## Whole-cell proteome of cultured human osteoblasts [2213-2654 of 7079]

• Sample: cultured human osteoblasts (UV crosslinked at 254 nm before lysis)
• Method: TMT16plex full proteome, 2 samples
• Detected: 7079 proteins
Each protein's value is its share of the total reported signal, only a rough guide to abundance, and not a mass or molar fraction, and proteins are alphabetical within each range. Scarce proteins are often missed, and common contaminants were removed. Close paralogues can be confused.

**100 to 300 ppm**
ABCF3 (ATP-binding cassette sub-family F member 3); ACAA1 (3-ketoacyl-CoA thiolase, peroxisomal); ACADSB (Short/branched chain specific acyl-CoA dehydrogenase, mitochondrial); AGO2 (Protein argonaute-2); AIP (AH receptor-interacting protein); ALDH1B1 (Aldehyde dehydrogenase X, mitochondrial); ANLN (Anillin); ARHGAP18 (Rho GTPase-activating protein 18); ARHGAP5 (Rho GTPase-activating protein 5); ARHGEF10 (Rho guanine nucleotide exchange factor 10); ARSB (Arylsulfatase B); ATL1 (Atlastin-1); ATP5IF1 (ATPase inhibitor, mitochondrial); AXL (Tyrosine-protein kinase receptor UFO); BNIP1 (Vesicle transport protein SEC20); BOP1 (Ribosome biogenesis protein BOP1); BPTF (Nucleosome-remodeling factor subunit BPTF); CAPN7 (Calpain-7); CAPZA1 (F-actin-capping protein subunit alpha-1); CASP3 (Caspase-3); CCDC134 (Coiled-coil domain-containing protein 134); CDH13 (Cadherin-13); CDH2 (Cadherin-2); CDK5 (Cyclin-dependent kinase 5); CDKN2AIP (CDKN2A-interacting protein); CLPX (ATP-dependent clpX-like chaperone, mitochondrial); CNPY3 (Protein canopy homolog 3).
COG1 (Conserved oligomeric Golgi complex subunit 1); COX5B (Cytochrome c oxidase subunit 5B, mitochondrial); CSNK2B (Casein kinase II subunit beta); CYC1 (Cytochrome c1, heme protein, mitochondrial); CYRIB (CYFIP-related Rac1 interactor B); DAB2IP (Disabled homolog 2-interacting protein); DCAF13 (DDB1- and CUL4-associated factor 13); DDAH1 (N(G),N(G)-dimethylarginine dimethylaminohydrolase 1); DDX20 (Probable ATP-dependent RNA helicase DDX20); DDX47 (Probable ATP-dependent RNA helicase DDX47); DDX54 (ATP-dependent RNA helicase DDX54); DICER1 (Endoribonuclease Dicer); DIMT1 (Dimethyladenosine transferase); DNAJB6 (DnaJ homolog subfamily B member 6); EIF2B2 (Translation initiation factor eIF2B subunit beta); ELAC2 (Zinc phosphodiesterase ELAC protein 2); EPDR1 (Mammalian ependymin-related protein 1); ERCC6L (DNA excision repair protein ERCC-6-like); ERLEC1 (Endoplasmic reticulum lectin 1); ETFDH (Electron transfer flavoprotein-ubiquinone oxidoreductase, mitochondrial); FAF1 (FAS-associated factor 1); FBL (rRNA 2'-O-methyltransferase fibrillarin); FUCA2 (Plasma alpha-L-fucosidase); GLRX3 (Glutaredoxin-3); GPC6 (Glypican-6); GPKOW (G-patch domain and KOW motifs-containing protein); GPSM1 (G-protein-signaling modulator 1).
GTPBP1 (GTP-binding protein 1); GYG1 (Glycogenin-1); H1-3 (Histone H1.3); HAT1 (Histone acetyltransferase type B catalytic subunit); HLTF (Helicase-like transcription factor); HSPA13 (Heat shock 70 kDa protein 13); HTRA1 (Serine protease HTRA1); IKBKB (Inhibitor of nuclear factor kappa-B kinase subunit beta); IKBKG (NF-kappa-B essential modulator); IRAK4 (Interleukin-1 receptor-associated kinase 4); ITGB3 (Integrin beta-3); LIG1 (DNA ligase); MAGT1 (Magnesium transporter protein 1); MCU (Calcium uniporter protein, mitochondrial); MGAT2 (Alpha-1,6-mannosyl-glycoprotein 2-beta-N-acetylglucosaminyltransferase); MICALL2 (MICAL-like protein 2); MICU1 (Calcium uptake protein 1, mitochondrial); MMUT (Methylmalonyl-CoA mutase, mitochondrial); MTA1 (Metastasis-associated protein MTA1); MTR (Methionine synthase); MVK (Mevalonate kinase); MYL12A (Myosin regulatory light chain 12A); NAA10 (N-alpha-acetyltransferase 10); NAE1 (NEDD8-activating enzyme E1 regulatory subunit); NCAPG2 (Condensin-2 complex subunit G2); NDUFA6 (NADH dehydrogenase [ubiquinone] 1 alpha subcomplex subunit 6); NDUFA7 (NADH dehydrogenase [ubiquinone] 1 alpha subcomplex subunit 7).
NDUFS7 (NADH dehydrogenase [ubiquinone] iron-sulfur protein 7, mitochondrial); NF2 (Merlin); NIFK (MKI67 FHA domain-interacting nucleolar phosphoprotein); NIPBL (Nipped-B-like protein); NOC3L (Nucleolar complex protein 3 homolog); NUF2 (Kinetochore protein Nuf2); OFD1 (Centriole and centriolar satellite protein OFD1); PARP14 (Protein mono-ADP-ribosyltransferase PARP14); PARP9 (Protein mono-ADP-ribosyltransferase PARP9); PCF11 (Pre-mRNA cleavage complex 2 protein Pcf11); PCID2 (PCI domain-containing protein 2); PGM5 (Phosphoglucomutase-like protein 5); PGRMC2 (Membrane-associated progesterone receptor component 2); PHKB (Phosphorylase b kinase regulatory subunit beta); PIP4K2A (Phosphatidylinositol 5-phosphate 4-kinase type-2 alpha); PMPCB (Mitochondrial-processing peptidase subunit beta); PPIF (Peptidyl-prolyl cis-trans isomerase F, mitochondrial); PPM1B (Protein phosphatase 1B); PPP1R10 (Serine/threonine-protein phosphatase 1 regulatory subunit 10); PPP1R12C (Protein phosphatase 1 regulatory subunit 12C); PRAF2 (PRA1 family protein 2); PRCP (Lysosomal Pro-X carboxypeptidase); PRRC2A (Protein PRRC2A); PSMA5 (Proteasome subunit alpha type-5); PTGES3L-AARSD1 (Protein PTGES3L-AARSD1); PTK2 (Focal adhesion kinase 1); QRICH1 (Transcriptional regulator QRICH1).
RBBP5 (Retinoblastoma-binding protein 5); RBBP6 (E3 ubiquitin-protein ligase RBBP6); RBM3 (RNA-binding protein 3); RCN3 (Reticulocalbin-3); RDH11 (Retinol dehydrogenase 11); RELCH (RAB11-binding protein RELCH); RPF2 (Ribosome production factor 2 homolog); RRAGC (Ras-related GTP-binding protein C); RRAS2 (Ras-related protein R-Ras2); RRP9 (U3 small nucleolar RNA-interacting protein 2); RRS1 (Ribosome biogenesis regulatory protein homolog); SEC24A (Protein transport protein Sec24A); SEC61A1 (Protein transport protein Sec61 subunit alpha isoform 1); SEL1L (Protein sel-1 homolog 1); SF3A2 (Splicing factor 3A subunit 2); SH3D19 (SH3 domain-containing protein 19); SHMT1 (Serine hydroxymethyltransferase, cytosolic); SLC17A5 (Sialin); SLC4A1AP (Kanadaptin); SLIRP (SRA stem-loop-interacting RNA-binding protein, mitochondrial); SLTM (SAFB-like transcription modulator); SMG6 (Telomerase-binding protein EST1A); SNX4 (Sorting nexin-4); SOD1 (Superoxide dismutase [Cu-Zn]); SOS1 (Son of sevenless homolog 1); SPECC1 (Cytospin-B); SPTLC1 (Serine palmitoyltransferase 1).
SRGAP2 (SLIT-ROBO Rho GTPase-activating protein 2); STIM1 (Stromal interaction molecule 1); STXBP5 (Syntaxin-binding protein 5); SUMF2 (Sulfatase-modifying factor 2); TARS2 (Threonine--tRNA ligase, mitochondrial); TASOR (Protein TASOR); TFB2M (Dimethyladenosine transferase 2, mitochondrial); TGFB1I1 (Transforming growth factor beta-1-induced transcript 1 protein); TIPRL (TIP41-like protein); TMEM119 (Transmembrane protein 119); TOLLIP (Toll-interacting protein); TOR1B (Torsin-1B); TPMT (Thiopurine S-methyltransferase); TSPO (Putative peripheral benzodiazepine receptor-related protein); TTLL12 (Tubulin--tyrosine ligase-like protein 12); TTN (Titin); UBA5 (Ubiquitin-like modifier-activating enzyme 5); UBE2Q1 (Ubiquitin-conjugating enzyme E2 Q1); UTP6 (U3 small nucleolar RNA-associated protein 6 homolog); VAC14 (Protein VAC14 homolog); VPS33A (Vacuolar protein sorting-associated protein 33A); WBP2 (WW domain-binding protein 2); WDR3 (WD repeat-containing protein 3); YTHDC1 (YTH domain-containing protein 1); ZNF622 (Cytoplasmic 60S subunit biogenesis factor ZNF622).

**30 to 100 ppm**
A0A087X0W7 (Acyl-coenzyme A thioesterase 2, mitochondrial); AASS (Alpha-aminoadipic semialdehyde synthase, mitochondrial); ACSS2 (Acetyl-coenzyme A synthetase, cytoplasmic); ACSS3 (Acyl-CoA synthetase short-chain family member 3, mitochondrial); ACTR1B (Beta-centractin); ACY1 (Aminoacylase-1); ADNP (Activity-dependent neuroprotector homeobox protein); ADPGK (ADP-dependent glucokinase); AKAP8L (A-kinase anchor protein 8-like); ALDH3A2 (Aldehyde dehydrogenase family 3 member A2); ANAPC7 (Anaphase-promoting complex subunit 7); ANO6 (Anoctamin-6); ANP32E (Acidic leucine-rich nuclear phosphoprotein 32 family member E); AP3M1 (AP-3 complex subunit mu-1); AP3S1 (AP-3 complex subunit sigma-1); ARF5 (ADP-ribosylation factor 5).
ARFIP2 (Arfaptin-2); ARHGAP29 (Rho GTPase-activating protein 29); ATAD1 (Outer mitochondrial transmembrane helix translocase); BIRC2 (Baculoviral IAP repeat-containing protein 2); BRD4 (Bromodomain-containing protein 4); BTF3 (Transcription factor BTF3); C11orf58 (Small acidic protein); C16orf58 (RUS1 family protein C16orf58); C1QBP (Complement component 1 Q subcomponent-binding protein, mitochondrial); CAB39 (Calcium-binding protein 39); CAMSAP1 (Calmodulin-regulated spectrin-associated protein 1); CARMIL1 (F-actin-uncapping protein LRRC16A); CBFB (Core-binding factor subunit beta); CBLB (E3 ubiquitin-protein ligase CBL-B); CDC40 (Pre-mRNA-processing factor 17); CDK16 (Cyclin-dependent kinase 16).
CETN2 (Centrin-2); CFDP1 (Craniofacial development protein 1); CIAPIN1 (Anamorsin); CLCN7 (H(+)/Cl(-) exchange transporter 7); CLPP (ATP-dependent Clp protease proteolytic subunit, mitochondrial); CLPTM1L (Cisplatin resistance related protein CRR9p, isoform CRA_c); CNN1 (Calponin-1); CNOT10 (CCR4-NOT transcription complex subunit 10); COG8 (Conserved oligomeric Golgi complex subunit 8); CPSF7 (Cleavage and polyadenylation specificity factor subunit 7); CRKL (Crk-like protein); CRNKL1 (Crooked neck-like protein 1); CSRP2 (Cysteine and glycine-rich protein 2); CSTB (Cystatin-B); CSTF1 (Cleavage stimulation factor subunit 1); CTHRC1 (Collagen triple helix repeat-containing protein 1).
CTNNBL1 (Beta-catenin-like protein 1); CYCS (Cytochrome c); DAG1 (Dystroglycan 1); DAZAP1 (DAZ-associated protein 1); DCK (Deoxycytidine kinase); DDX50 (ATP-dependent RNA helicase DDX50); DDX56 (Probable ATP-dependent RNA helicase DDX56); DENND4C (DENN domain-containing protein 4C); DHRS7 (Dehydrogenase/reductase SDR family member 7); DLGAP5 (Disks large-associated protein 5); DNAJB1 (DnaJ homolog subfamily B member 1); DNAJB11 (DnaJ homolog subfamily B member 11); DNAJB12 (DnaJ (Hsp40) homolog, subfamily B, member 12, isoform CRA_c); DNAJB4 (DnaJ homolog subfamily B member 4); DNAJC10 (DnaJ homolog subfamily C member 10); DPYD (Dihydropyrimidine dehydrogenase [NADP(+)]).
DTX3L (E3 ubiquitin-protein ligase DTX3L); ECI1 (Enoyl-CoA delta isomerase 1, mitochondrial); EEFSEC (Selenocysteine-specific elongation factor); EIF2B4 (Translation initiation factor eIF-2B subunit delta); EIF3F (Eukaryotic translation initiation factor 3 subunit F); EIF3K (Eukaryotic translation initiation factor 3 subunit K); EMC3 (ER membrane protein complex subunit 3); EMD (Emerin); EML3 (Echinoderm microtubule associated protein like 3, isoform CRA_e); EPB41L1 (Band 4.1-like protein 1); ERCC2 (General transcription and DNA repair factor IIH helicase subunit XPD); ERGIC3 (Endoplasmic reticulum-Golgi intermediate compartment protein 3); FAM91A1 (Protein FAM91A1); FDFT1 (Squalene synthase); FECH (Ferrochelatase, mitochondrial); FHIP2A (FHF complex subunit HOOK interacting protein 2A).
FOCAD (Focadhesin); FUNDC2 (FUN14 domain-containing protein 2); FXR2 (RNA-binding protein FXR2); GABARAPL2 (Gamma-aminobutyric acid receptor-associated protein-like 2); GALM (Galactose mutarotase); GALNT10 (Polypeptide N-acetylgalactosaminyltransferase 10); GATAD2A (Transcriptional repressor p66-alpha); GCC1 (GRIP and coiled-coil domain-containing protein 1); GCLC (Glutamate--cysteine ligase catalytic subunit); GNAI2 (Guanine nucleotide-binding protein G(i) subunit alpha-2); GNG12 (Guanine nucleotide-binding protein G(I)/G(S)/G(O) subunit gamma-12); GPAA1 (GPI-anchor transamidase component GPAA1); GPC4 (Glypican-4); GPHN (Gephyrin); GRHPR (Glyoxylate reductase/hydroxypyruvate reductase); GSTM2 (Glutathione S-transferase Mu 2).
HACL1 (2-hydroxyacyl-CoA lyase 1); HEATR5B (HEAT repeat-containing protein 5B); HNRNPAB (Heterogeneous nuclear ribonucleoprotein A/B); HNRNPLL (Heterogeneous nuclear ribonucleoprotein L-like); HSD17B11 (Estradiol 17-beta-dehydrogenase 11); HSPBP1 (Hsp70-binding protein 1); HSPE1 (10 kDa heat shock protein, mitochondrial); HTATSF1 (17S U2 SnRNP complex component HTATSF1); INA (Alpha-internexin); INTS3 (Integrator complex subunit 3); INTS7 (Integrator complex subunit 7); ISCU (Iron-sulfur cluster assembly enzyme ISCU, mitochondrial); KDM1A (Lysine-specific histone demethylase 1A); KIF13A (Kinesin-like protein KIF13A); KIF7 (Kinesin-like protein KIF7); KPNA6 (Importin subunit alpha-7).
L3HYPDH (Trans-3-hydroxy-L-proline dehydratase); LACTB2 (Endoribonuclease LACTB2); LAMP2 (Lysosome-associated membrane glycoprotein 2); LDLRAP1 (Low density lipoprotein receptor adapter protein 1); LENG9 (Leukocyte receptor cluster member 9); LGALS3BP (Galectin-3-binding protein); LGALS8 (Galectin-8); LGMN (Legumain); LMAN2L (VIP36-like protein); LOX (Protein-lysine 6-oxidase); LRSAM1 (E3 ubiquitin-protein ligase LRSAM1); LSM6 (U6 snRNA-associated Sm-like protein LSm6); LYRM4 (LYR motif-containing protein 4); MACROH2A2 (Core histone macro-H2A.2); MAGOH (Protein mago nashi homolog); MAN1B1 (Endoplasmic reticulum mannosyl-oligosaccharide 1,2-alpha-mannosidase).
MAP2K1 (Dual specificity mitogen-activated protein kinase kinase 1); MAP3K20 (Mitogen-activated protein kinase kinase kinase 20); MAP3K7 (Mitogen-activated protein kinase kinase kinase 7); MARCKS (Myristoylated alanine-rich C-kinase substrate); MBOAT7 (Membrane-bound acylglycerophosphatidylinositol O-acyltransferase MBOAT7); MCMBP (Mini-chromosome maintenance complex-binding protein); MFN2 (Mitofusin-2); MIOS (GATOR2 complex protein MIOS); MLKL (Mixed lineage kinase domain-like protein); MOXD1 (DBH-like monooxygenase protein 1); MPST (3-mercaptopyruvate sulfurtransferase); MPZL1 (Myelin protein zero-like protein 1); MRPL38 (Large ribosomal subunit protein mL38); MRPL45 (39S ribosomal protein L45, mitochondrial); MRPS15 (Small ribosomal subunit protein uS15m); MRPS18A (28S ribosomal protein S18a, mitochondrial).
MRPS22 (28S ribosomal protein S22, mitochondrial); MRPS26 (Small ribosomal subunit protein mS26); MRPS27 (28S ribosomal protein S27, mitochondrial); MSH3 (DNA mismatch repair protein Msh3); MTCL2 (Microtubule cross-linking factor 2); MTMR6 (Phosphatidylinositol-3,5-bisphosphate 3-phosphatase MTMR6); MTMR9 (Myotubularin-related protein 9); MTPAP (Poly(A) RNA polymerase, mitochondrial); NCBP1 (Nuclear cap-binding protein subunit 1); NEDD1 (Protein NEDD1); NEGR1 (Neuronal growth regulator 1); NFS1 (Cysteine desulfurase); NME7 (Nucleoside diphosphate kinase 7); NRBP1 (Nuclear receptor-binding protein); NT5C3A (Cytosolic 5'-nucleotidase 3A); ODF2 (Outer dense fiber protein 2).
OGFOD1 (Prolyl 3-hydroxylase OGFOD1); OGFR (Opioid growth factor receptor); OSBPL9 (Oxysterol-binding protein-related protein 9); PACS1 (Phosphofurin acidic cluster sorting protein 1); PAF1 (RNA polymerase II-associated factor 1 homolog); PAK1IP1 (p21-activated protein kinase-interacting protein 1); PAM16 (Coronin); PBDC1 (Protein PBDC1); PDCD6 (Programmed cell death protein 6); PDCL3 (Phosducin-like protein 3); PDHX (Pyruvate dehydrogenase protein X component, mitochondrial); PES1 (Pescadillo homolog); PEX14 (Peroxisomal membrane protein PEX14); PI4KB (Phosphatidylinositol 4-kinase beta); PIEZO1 (Piezo-type mechanosensitive ion channel component 1); PIN4 (Peptidyl-prolyl cis-trans isomerase NIMA-interacting 4).
PIP4K2B (Phosphatidylinositol 5-phosphate 4-kinase type-2 beta); PKD2 (Polycystin-2); PLCD1 (1-phosphatidylinositol 4,5-bisphosphate phosphodiesterase delta-1); PLPBP (Pyridoxal phosphate homeostasis protein); PNN (Pinin); POFUT2 (GDP-fucose protein O-fucosyltransferase 2); POLA1 (DNA polymerase); POLR1E (DNA-directed RNA polymerase I subunit RPA49); POLR3B (DNA-directed RNA polymerase III subunit RPC2); PPCS (Phosphopantothenate--cysteine ligase); PPIH (Peptidyl-prolyl cis-trans isomerase); PPP1R9B (Neurabin-2); PRIM1 (DNA primase small subunit); PRORP (Mitochondrial ribonuclease P catalytic subunit); PTGES (Prostaglandin E synthase); PTPN9 (Tyrosine-protein phosphatase non-receptor type 9).
PURB (Transcriptional regulator protein Pur-beta); PYCARD (Apoptosis-associated speck-like protein containing a CARD); RAB5A (Ras-related protein Rab-5A); RAB6A (Ras-related protein Rab-6A); RABGEF1 (Rab5 GDP/GTP exchange factor); RAC2 (Ras-related C3 botulinum toxin substrate 2); RALB (Ras-related protein Ral-B); RAP1A (Ras-related protein Rap-1A); RBM26 (RNA-binding protein 26); RFC3 (Replication factor C subunit 3); RNASEH2A (Ribonuclease H2 subunit A); RPA2 (Replication protein A 32 kDa subunit); RPLP2 (Large ribosomal subunit protein P2); RPRD2 (Regulation of nuclear pre-mRNA domain-containing protein 2); RPS10 (Small ribosomal subunit protein eS10); RPS21 (Small ribosomal subunit protein eS21).
RTN3 (Reticulon-3); SAFB2 (Scaffold attachment factor B2); SAR1B (Small COPII coat GTPase SAR1B); SCAF8 (Protein SCAF8); SCCPDH (Saccharopine dehydrogenase-like oxidoreductase); SEC23B (Protein transport protein Sec23B); SGCD (Delta-sarcoglycan); SH2D4A (SH2 domain-containing protein 4A); SHC1 (SHC-transforming protein 1); SHOC2 (Leucine-rich repeat protein SHOC-2); SLC12A2 (Solute carrier family 12 member 2); SLC1A5 (Neutral amino acid transporter B(0)); SLC4A7 (Sodium bicarbonate cotransporter 3); SLMAP (Sarcolemmal membrane-associated protein); SMARCA1 (Probable global transcription activator SNF2L1); SMARCA2 (SWI/SNF-related matrix-associated actin-dependent regulator of chromatin subfamily A member 2).
SMARCA4 (SWI/SNF-related matrix-associated actin-dependent regulator of chromatin subfamily A member 4); SMARCAD1 (SWI/SNF-related matrix-associated actin-dependent regulator of chromatin subfamily A containing DEAD/H box 1); SMG8 (Nonsense-mediated mRNA decay factor SMG8); SNF8 (Vacuolar-sorting protein SNF8); SNU13 (NHP2-like protein 1); SQSTM1 (Sequestosome-1); SRSF5 (Serine/arginine-rich splicing factor 5); SRSF9 (Serine/arginine-rich splicing factor 9); STARD13 (StAR-related lipid transfer protein 13); STING1 (Stimulator of interferon genes protein); STK39 (STE20/SPS1-related proline-alanine-rich protein kinase); STX7 (Syntaxin-7); SYNE3 (Nesprin-3); SYNM (Synemin); TBC1D4 (TBC1 domain family member 4); TCAF1 (TRPM8 channel-associated factor 1).
TDRD3 (Tudor domain-containing protein 3); TFIP11 (Tuftelin-interacting protein 11); THADA (tRNA (32-2'-O)-methyltransferase regulator THADA); THOC5 (THO complex subunit 5); TIMM44 (Mitochondrial import inner membrane translocase subunit TIM44); TKFC (Triokinase/FMN cyclase); TM9SF4 (Transmembrane 9 superfamily member); TMED5 (Transmembrane emp24 domain-containing protein 5); TNS3 (Tensin-3); TOMM34 (Mitochondrial import receptor subunit TOM34); TPST1 (Protein-tyrosine sulfotransferase 1); TRADD (Tumor necrosis factor receptor type 1-associated DEATH domain protein); TRAPPC11 (Trafficking protein particle complex subunit 11); TRIM33 (E3 ubiquitin-protein ligase TRIM33); TRIM47 (E3 ubiquitin-protein ligase TRIM47); TRIP6 (Thyroid receptor-interacting protein 6).
TSNAX (Translin-associated protein X); TUBA1C (Tubulin alpha-1C chain); TUBB3 (Tubulin beta-3 chain); UBE4A (Ubiquitin conjugation factor E4 A); UBFD1 (Ubiquitin domain-containing protein UBFD1); UBXN1 (UBX domain-containing protein 1); UBXN4 (UBX domain-containing protein 4); UGGT2 (UDP-glucose:glycoprotein glucosyltransferase 2); USP48 (Ubiquitin carboxyl-terminal hydrolase 48); VIPAS39 (Spermatogenesis-defective protein 39 homolog); VPS26B (Vacuolar protein sorting-associated protein 26B); VPS33B (Vacuolar protein sorting-associated protein 33B); VPS35L (VPS35 endosomal protein-sorting factor-like); VPS41 (Vacuolar protein sorting-associated protein 41 homolog); VPS45 (Vacuolar protein sorting-associated protein 45); VPS4A (Vacuolar protein sorting-associated protein 4A).
VPS4B (Vacuolar protein sorting-associated protein 4B); VPS51 (Vacuolar protein sorting-associated protein 51 homolog); VPS52 (Vacuolar protein sorting-associated protein 52 homolog); WDR18 (WD repeat-containing protein 18); WDR35 (WD repeat-containing protein 35); WDR5 (WD repeat-containing protein 5); YTHDC2 (3'-5' RNA helicase YTHDC2); ZC2HC1A (Zinc finger C2HC domain-containing protein 1A); ZFP64 (Zinc finger protein 64); ZNF326 (DBIRD complex subunit ZNF326).